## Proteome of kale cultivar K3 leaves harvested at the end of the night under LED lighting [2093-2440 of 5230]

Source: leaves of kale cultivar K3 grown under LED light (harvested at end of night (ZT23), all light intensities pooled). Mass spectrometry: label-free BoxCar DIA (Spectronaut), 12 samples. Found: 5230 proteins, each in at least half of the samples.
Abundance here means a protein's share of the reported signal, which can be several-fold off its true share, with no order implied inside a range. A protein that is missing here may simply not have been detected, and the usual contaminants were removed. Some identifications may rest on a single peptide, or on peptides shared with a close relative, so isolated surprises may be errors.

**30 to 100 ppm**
Id,Protein name
A0A0D2ZRE4,Nascent polypeptide-associated complex subunit beta
A0A0D2ZSP5,Uncharacterized protein
A0A0D2ZT22,Uncharacterized protein
A0A0D2ZT28,DNA ligase
A0A0D2ZTX3,14_3_3 domain-containing protein
A0A0D2ZU29,EF-hand domain-containing protein
A0A0D2ZUZ6,Peptidase_S26 domain-containing protein
A0A0D2ZZX4,Sinigrinase
A0A0D3A1I3,AB hydrolase-1 domain-containing protein
A0A0D3A1W5,PPR_long domain-containing protein
A0A0D3A1X3,Amidophosphoribosyltransferase
A0A0D3A212,4-hydroxy-3-methylbut-2-enyl diphosphate reductase
A0A0D3A2W6,Uncharacterized protein
A0A0D3A3S7,Single-stranded DNA binding protein Ssb-like OB fold domain-containing protein
A0A0D3A3T5,PPM-type phosphatase domain-containing protein
A0A0D3A3X5,Uncharacterized protein
A0A0D3A427,"Protease Do-like 5, chloroplastic"
A0A0D3A4I5,MPN domain-containing protein
A0A0D3A4W1,PKS_ER domain-containing protein
A0A0D3A4Y5,PseudoU_synth_2 domain-containing protein
A0A0D3A533,BAH domain-containing protein
A0A0D3A560,ER membrane protein complex subunit 3
A0A0D3A625,MI domain-containing protein
A0A0D3A664,Protein-methionine-S-oxide reductase
A0A0D3A6C1,Pre-mRNA cleavage factor Im 25 kDa subunit
A0A0D3A6E4,Calmodulin-binding protein
A0A0D3A6S3,Small ubiquitin-related modifier
A0A0D3A6Z6,PHB domain-containing protein
A0A0D3A7W9,Protein farnesyltransferase/geranylgeranyltransferase type-1 subunit alpha
A0A0D3A857,"1,2-dihydroxy-3-keto-5-methylthiopentene dioxygenase"
A0A0D3A8A6,Protein kinase domain-containing protein
A0A0D3A973,S1 motif domain-containing protein
A0A0D3A9A8,Protein kinase domain-containing protein
A0A0D3A9D2,Peroxidase
A0A0D3AAB4,protein-disulfide reductase
A0A0D3AAK5,Helicase-like transcription factor CHR28
A0A0D3AAU8,TPT domain-containing protein
A0A0D3AB54,DLH domain-containing protein
A0A0D3ABW7,SAICAR synthetase
A0A0D3ACP8,H15 domain-containing protein
A0A0D3AD15,CTLH domain-containing protein
A0A0D3ADS4,Subtilisin-like protease
A0A0D3ADV5,Beta-galactosidase
A0A0D3AEY6,NGN domain-containing protein
A0A0D3AF16,"Protein RETICULATA-RELATED 3, chloroplastic"
A0A0D3AF17,NADH dehydrogenase [ubiquinone] 1 alpha subcomplex subunit 1
A0A0D3AF23,DUF642 domain-containing protein
A0A0D3AFU1,Cysteine synthase
A0A0D3AFY5,Protein kinase domain-containing protein
A0A0D3AFZ3,Thioredoxin domain-containing protein
A0A0D3AFZ6,Tyrosine--tRNA ligase
A0A0D3AGF0,Aquaporin
A0A0D3AHP2,40S ribosomal protein S28
A0A0D3AHU4,Coatomer subunit delta
A0A0D3AHV2,Cellulose synthase
A0A0D3AI55,t-SNARE coiled-coil homology domain-containing protein
A0A0D3AI72,Alpha-galactosidase
A0A0D3AIH3,ER membrane protein complex subunit 4
A0A0D3AII6,Homeobox domain-containing protein
A0A0D3AIN3,S-protein homolog
A0A0D3AIU5,"Cytochrome b-c1 complex subunit Rieske, mitochondrial"
A0A0D3AJ86,UDP-arabinopyranose mutase
A0A0D3AK73,Germin-like protein
A0A0D3AKG8,Ribosomal protein
A0A0D3AMW7,Aminotran_1_2 domain-containing protein
A0A0D3APQ6,Transmembrane protein 214-A
A0A0D3APR5,Bet_v_1 domain-containing protein
A0A0D3APX2,Aminotran_1_2 domain-containing protein
A0A0D3AQW7,Uncharacterized protein
A0A0D3ARE7,Methyltransf_11 domain-containing protein
A0A0D3ARF8,14_3_3 domain-containing protein
A0A0D3AS50,Methyltransferase
A0A0D3ASA5,CTP synthase
A0A0D3ASC4,Protein kinase domain-containing protein
A0A0D3ASK5,Serine/threonine-protein phosphatase
A0A0D3AU06,UDP-N-acetylglucosamine pyrophosphorylase
A0A0D3AUN3,MHD domain-containing protein
A0A0D3AV86,Bet_v_1 domain-containing protein
A0A0D3AVJ2,TIP120 domain-containing protein
A0A0D3AWX0,Peptidylprolyl isomerase
A0A0D3AXB3,Ribosomal_L18e/L15P domain-containing protein
A0A0D3AY51,RNA helicase
A0A0D3AYA5,Uncharacterized protein
A0A0D3AZP7,K Homology domain-containing protein
A0A0D3B024,LRRNT_2 domain-containing protein
A0A0D3B0A9,Histone deacetylation protein Rxt3
A0A0D3B0H7,14_3_3 domain-containing protein
A0A0D3B0J6,Transmembrane 9 superfamily member
A0A0D3B0M1,Beta-adaptin-like protein
A0A0D3B0Y1,Auxin-responsive GH3 family protein
A0A0D3B154,Isocitrate dehydrogenase
A0A0D3B163,HMA domain-containing protein
A0A0D3B1R8,H/ACA ribonucleoprotein complex subunit
A0A0D3B216,NAD(+) diphosphatase
A0A0D3B2B4,Zinc finger ZPR1-type domain-containing protein
A0A0D3B2P6,NAD(P)-bd_dom domain-containing protein
A0A0D3B2V7,WD_REPEATS_REGION domain-containing protein
A0A0D3B372,Pyruvate kinase
A0A0D3B3I1,NAD(P)H dehydrogenase (quinone)
A0A0D3B3K0,PHB domain-containing protein
A0A0D3B3K3,Glycosyltransferase
A0A0D3B416,Rubredoxin-like domain-containing protein
A0A0D3B4C4,Uncharacterized protein
A0A0D3B545,EF-hand domain-containing protein
A0A0D3B5H6,Uncharacterized protein
A0A0D3B5M0,alanine--glyoxylate transaminase
A0A0D3B5Q1,Annexin
A0A0D3B5T3,Uncharacterized protein
A0A0D3B5T7,NAD(P)-binding domain-containing protein
A0A0D3B5Y2,Coronatine-insensitive 1
A0A0D3B6J9,Signal recognition particle 14 kDa protein
A0A0D3B6Q8,"Protein TRIGALACTOSYLDIACYLGLYCEROL 4, chloroplastic"
A0A0D3B734,RNA helicase
A0A0D3B7F5,3-hydroxy-3-methylglutarate-CoA lyase
A0A0D3B7W5,GFO_IDH_MocA domain-containing protein
A0A0D3B898,Monocopper oxidase-like protein SKU5
A0A0D3B8T1,Glutathione transferase
A0A0D3B9L0,Glyceraldehyde-3-phosphate dehydrogenase
A0A0D3B9L4,Response regulatory domain-containing protein
A0A0D3B9N6,Amine oxidase domain-containing protein
A0A0D3BAB7,RAB6-interacting golgin
A0A0D3BAL8,DNA topoisomerase (ATP-hydrolyzing)
A0A0D3BAN9,Clathrin heavy chain
A0A0D3BB64,Uncharacterized protein
A0A0D3BBS5,S-adenosylmethionine synthase
A0A0D3BBZ0,CRM domain-containing protein
A0A0D3BDB5,AMP-binding domain-containing protein
A0A0D3BDC7,Eukaryotic translation initiation factor 4C
A0A0D3BDL2,MIF4G domain-containing protein
A0A0D3BDR4,Basic secretory protease
A0A0D3BDZ0,DNA helicase
A0A0D3BF28,Fn3_like domain-containing protein
A0A0D3BF78,1-phosphatidylinositol 4-kinase
A0A0D3BFD9,"Glutamate-1-semialdehyde 2,1-aminomutase"
A0A0D3BG92,Abhydrolase_3 domain-containing protein
A0A0D3BGL7,non-specific serine/threonine protein kinase
A0A0D3BH00,Uncharacterized protein
A0A0D3BHY9,Major facilitator superfamily (MFS) profile domain-containing protein
A0A0D3BI08,Peptidyl-prolyl cis-trans isomerase
A0A0D3BI22,N-acetyltransferase domain-containing protein
A0A0D3BI35,Anion-transporting ATPase-like domain-containing protein
A0A0D3BID2,NTF2 domain-containing protein
A0A0D3BJ03,Pyruvate dehydrogenase E1 component subunit beta
A0A0D3BJ59,RRM domain-containing protein
A0A0D3BJ97,Peptidyl-prolyl cis-trans isomerase
A0A0D3BJA1,PNP_UDP_1 domain-containing protein
A0A0D3BJC4,V-type proton ATPase subunit a
A0A0D3BJW8,Peptidase_M24 domain-containing protein
A0A0D3BK40,Ribosomal_TL5_C domain-containing protein
A0A0D3BL44,Aminotran_1_2 domain-containing protein
A0A0D3BLL9,Carbonic anhydrase
A0A0D3BLP3,Pectinesterase
A0A0D3BLQ0,GCK domain-containing protein
A0A0D3BLU6,Cytochrome b-c1 complex subunit 7
A0A0D3BMS6,3-deoxy-manno-octulosonate cytidylyltransferase
A0A0D3BMV1,DJ-1/PfpI domain-containing protein
A0A0D3BN22,Proteasome-associated protein ECM29 homolog
A0A0D3BN48,Dirigent protein
A0A0D3BNL1,CP12 domain-containing protein
A0A0D3BPG1,Pribosyltran domain-containing protein
A0A0D3BPQ8,DUF946 domain-containing protein
A0A0D3BQ00,"Elongation factor G, mitochondrial"
A0A0D3BQ69,SRP54 domain-containing protein
A0A0D3BR43,Aldo_ket_red domain-containing protein
A0A0D3BR55,Expansin
A0A0D3BRD6,Xyloglucan endotransglucosylase/hydrolase
A0A0D3BRL3,AB hydrolase-1 domain-containing protein
A0A0D3BSE6,Carboxypeptidase
A0A0D3BSV1,VOC domain-containing protein
A0A0D3BTJ1,Tubulin-specific chaperone A
A0A0D3BUE3,Ribosomal protein
A0A0D3BUJ4,Protein kinase domain-containing protein
A0A0D3BVC8,CTLH domain-containing protein
A0A0D3BVE6,60S ribosomal protein L3
A0A0D3BVI8,Dolichyl-diphosphooligosaccharide--protein glycosyltransferase subunit 3B
A0A0D3BW33,non-specific serine/threonine protein kinase
A0A0D3BWT8,Cysteine synthase
A0A0D3BX89,AA_kinase domain-containing protein
A0A0D3BXF1,"50S ribosomal protein 5, chloroplastic"
A0A0D3BXM5,Uncharacterized protein
A0A0D3BXS5,PsbP domain-containing protein
A0A0D3BXT3,Beta-hexosaminidase
A0A0D3BY45,Uncharacterized protein
A0A0D3BYV0,Serine hydroxymethyltransferase
A0A0D3BZ09,3-hydroxyisobutyryl-CoA hydrolase
A0A0D3BZ57,Transmembrane 9 superfamily member
A0A0D3BZE3,LOW protein: ammonium transporter 1-like protein
A0A0D3C0Z2,Uncharacterized protein
A0A0D3C0Z9,V-type proton ATPase subunit a
A0A0D3C103,SUMO-activating enzyme subunit
A0A0D3C1N3,Aspartate aminotransferase
A0A0D3C283,Protein kinase domain-containing protein
A0A0D3C2T7,Ionotropic glutamate receptor C-terminal domain-containing protein
A0A0D3C2U7,3-oxoacyl-[acyl-carrier-protein] reductase
A0A0D3C5K2,Methyltransf_11 domain-containing protein
A0A0D3C629,Transmembrane protein
A0A0D3C6Q7,Fumarate hydratase
A0A0D3C730,Translocase of chloroplast
A0A0D3C7J7,Uncharacterized protein
A0A0D3C7R8,Peroxidase
A0A0D3C865,Chloroplast inner envelope protein
A0A0D3C8M2,CBS domain-containing protein
A0A0D3CB19,OBG-type G domain-containing protein
A0A0D3CBV7,Peptidylprolyl isomerase
A0A0D3CCC5,Phospho-2-dehydro-3-deoxyheptonate aldolase
A0A0D3CCK0,MPN domain-containing protein
A0A0D3CCK2,Thiamine-phosphate pyrophosphorylase
A0A0D3CCN6,Ribosomal_L18e/L15P domain-containing protein
A0A0D3CD87,Glutaminyl-tRNA synthetase
A0A0D3CDI4,Methyltransferase
A0A0D3CDX6,Plastid-encoded RNA polymerase subunit alpha
A0A0D3CDX9,Methyltransferase
A0A0D3CGJ2,Lipase_GDSL domain-containing protein
A0A0D3CHA9,60S ribosomal protein L27
A0A0D3CHZ1,Ubiquitin carboxyl-terminal hydrolase
A0A0D3CI20,MATH domain-containing protein
A0A0D3CJL7,PGM_PMM_I domain-containing protein
A0A0D3CJM5,Lipase_GDSL domain-containing protein
A0A0D3CKI3,PRA1 family protein
A0A0D3CKV5,Cysteine proteinase inhibitor
A0A0D3CL70,J domain-containing protein
A0A0D3CL75,Eukaryotic translation initiation factor 3 subunit G
A0A0D3CM21,Cation_ATPase_N domain-containing protein
A0A0D3CM29,"Glucan endo-1,3-beta-D-glucosidase"
A0A0D3CM52,Protein transport protein Sec24-like At3g07100
A0A0D3CMB0,Sinigrinase
A0A0D3CN07,Uncharacterized protein
A0A0D3CN30,Usp domain-containing protein
A0A0D3CN97,Auxin transport protein BIG
A0A0D3CNY8,SERPIN domain-containing protein
A0A0D3CPJ6,3-oxoacyl-[acyl-carrier-protein] reductase
A0A0D3CPS5,Pseudouridine-5'-phosphate glycosidase
A0A0D3CPU0,Ubiquitin thioesterase OTU1
A0A0D3CQ70,CAAD domain-containing protein
A0A0D3CQF8,Signal peptidase I
A0A0D3CQH0,Histone H2A
A0A0D3CRN2,Lon N-terminal domain-containing protein
A0A0D3CSE8,Methyltransf_11 domain-containing protein
A0A0D3CTW3,Glutaredoxin domain-containing protein
A0A0D3CU44,PKS_ER domain-containing protein
A0A0D3CUQ5,FBD domain-containing protein
A0A0D3CVB6,RING-type E3 ubiquitin transferase
A0A0D3CVC7,Cytochrome c oxidase subunit 5C
A0A0D3CVH0,WD_REPEATS_REGION domain-containing protein
A0A0D3CVM6,CTLH domain-containing protein
A0A0D3CVT3,3-deoxy-8-phosphooctulonate synthase
A0A0D3CWE4,RNase H type-1 domain-containing protein
A0A0D3CX57,CRAL-TRIO domain-containing protein
A0A0D3CX93,Exocyst complex component Sec6
A0A0D3CY16,"Protein HHL1, chloroplastic"
A0A0D3CZT1,UDP-glucose:glycoprotein glucosyltransferase
A0A0D3CZY1,Protein kinase domain-containing protein
A0A0D3CZY7,protein-tyrosine-phosphatase
A0A0D3D0B8,Uncharacterized protein
A0A0D3D123,Uncharacterized protein
A0A0D3D1M3,Folate gamma-glutamyl hydrolase
A0A0D3D208,H(+)-exporting diphosphatase
A0A0D3D2G7,Phosphotransferase
A0A0D3D2K0,Ribosomal_L28e domain-containing protein
A0A0D3D3M9,Pre-mRNA-splicing factor SYF2
A0A0D3D3T1,Coatomer subunit gamma
A0A0D3D5Q9,CRAL-TRIO domain-containing protein
A0A0D3D6G3,Uncharacterized protein
A0A0D3D728,Carbonic anhydrase
A0A0D3D751,Ribosomal_L18e/L15P domain-containing protein
A0A0D3D8S0,S-(hydroxymethyl)glutathione dehydrogenase
A0A0D3D9Y1,Protein kinase domain-containing protein
A0A0D3D9Y2,Uncharacterized protein
A0A0D3DAE8,Uncharacterized protein
A0A0D3DBE7,ABC transporter B family member 19
A0A0D3DBQ8,Indole-3-glycerol-phosphate synthase
A0A0D3DBS3,Glyoxalase_6 domain-containing protein
A0A0D3DCE0,Xpo1 domain-containing protein
A0A0D3DCE9,Glutathione synthetase
A0A0D3DCL5,Flap endonuclease 1
A0A0D3DD88,SLH domain-containing protein
A0A0D3DFK1,Glutamate--cysteine ligase
A0A0D3DFP5,"4-hydroxybenzoate polyprenyltransferase, mitochondrial"
A0A0D3DHP0,Adenylyl cyclase-associated protein
A0A0D3DIA9,Coatomer alpha subunit C-terminal domain-containing protein
A0A0D3DMV0,ABC transporter B family member 28
A0A0D3DNR4,Usp domain-containing protein
A0A0D3DPZ3,Aminotran_1_2 domain-containing protein
A0A0D3DRC7,Probable Ufm1-specific protease
A0A0D3DSY8,FKBP12-interacting protein of 37 kDa
A0A0D3DTG9,"Sedoheptulose-1,7-bisphosphatase, chloroplastic"
A0A0D3DTJ8,tRNA (guanine(37)-N1)-methyltransferase
A0A0D3DUC0,GUN4 domain-containing protein
A0A0D3DUY5,DUF4079 domain-containing protein
A0A0D3DV29,Carbohydrate-binding-like fold protein
A0A0D3DVB6,Ferrochelatase
A0A0D3DVB7,Uroporphyrinogen-III synthase
A0A0D3DVE4,K Homology domain-containing protein
A0A0D3DVN1,Uncharacterized protein
A0A0D3DVU9,Polyadenylate-binding protein
A0A0D3DVY9,RCK N-terminal domain-containing protein
A0A0D3DWC6,Aminotran_1_2 domain-containing protein
A0A0D3DX42,H(+)-exporting diphosphatase
A0A0D3DX55,Peptide deformylase
A0A0D3DXT9,Flavin-containing monooxygenase
A0A0D3DY23,Eukaryotic translation initiation factor 3 subunit H
A0A0D3DYM9,RanBD1 domain-containing protein
A0A0D3DZG7,ATPase 106312301
A0A0D3DZH2,SEC7 domain-containing protein
A0A0D3DZI0,PCI domain-containing protein
A0A0D3DZI6,Fatty acid hydroxylase domain-containing protein
A0A0D3E0Q6,Uncharacterized protein
A0A0D3E172,Threonyl-tRNA synthetase
A0A0D3E193,MATH domain-containing protein
A0A0D3E2A8,Uncharacterized protein
A0A0D3E2B8,ZF-HD dimerization-type domain-containing protein
A0A0D3E2D8,Cysteine desulfurase
A0A0D3E2U8,Malic enzyme
A0A0D3E3J9,Phosphotransferase
A0A0D3E5B4,"1,4-dihydroxy-2-naphthoyl-CoA synthase"
A0A0D3E5W8,3-oxoacyl-[acyl-carrier-protein] reductase
A0A0D3E5X4,Sulfotransferase
A0A0D3E7P7,ANK_REP_REGION domain-containing protein
A0A0D3E8D9,Ribonucloprotein
A0A0D3EA70,PfkB domain-containing protein
A0A0D3EAA5,Cytochrome b5 heme-binding domain-containing protein
A0A0D3EAC9,Prolyl-tRNA synthetase
A0A0D3EAQ1,Vacuolar protein sorting-associated protein 26A
A0A0D3EAU2,Probable bifunctional methylthioribulose-1-phosphate dehydratase/enolase-phosphatase E1
A0A0D3EB54,Tryptophan synthase
A0A0D3EB65,RRM domain-containing protein
A0A0D3EBK7,L-arabinokinase
A0A0D3ECD7,E3 ubiquitin-protein ligase listerin
A0A0D3ECD8,40S ribosomal protein S4
A0A0D3ECE9,Epimerase domain-containing protein
A0A0D3ECS0,Oxysterol-binding protein
A0A0D3EDB9,Stress-response A/B barrel domain-containing protein
A0A0D3EDN2,CCT-beta
A0A0D3EDY6,TOG domain-containing protein
A0A0D3EE94,Inosine/uridine-preferring nucleoside hydrolase domain-containing protein
A0A0D3EF13,UDP-arabinopyranose mutase
A0A0D3EF60,Phenylalanyl-tRNA synthetase beta subunit
A0A0D3EFM3,Translocon-associated protein subunit beta
A0A0D3EFU0,Coiled-coil domain-containing protein SCD2
A0A0D3EFW5,Selenoprotein O
A0A0D3EG09,RRM domain-containing protein
A0A0D3EGT4,Fe2OG dioxygenase domain-containing protein
A0A0D3EGT7,Protein kinase domain-containing protein
A0A0D3EGT8,EF-hand domain-containing protein
A0A0D3EH12,Uncharacterized protein
A0A0D3EHL2,POTRA domain-containing protein
A0A0D3EHZ7,Phosphoglycerate mutase family protein
A0A0D3EI22,GST N-terminal domain-containing protein